**SPR, Sepiapterin reductase in Oryctolagus cuniculus**

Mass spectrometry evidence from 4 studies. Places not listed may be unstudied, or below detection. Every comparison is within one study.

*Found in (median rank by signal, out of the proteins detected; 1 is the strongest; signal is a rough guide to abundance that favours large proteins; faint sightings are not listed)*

liver (Oryctolagus cuniculus with Rabbit haemorrhagic disease virus) [rank 250 of 1200 (1 study)]
liver [rank 260 of 800 (3 studies, 260 to 320)]
heart left ventricle [rank 2500 of 4300 (1 study)]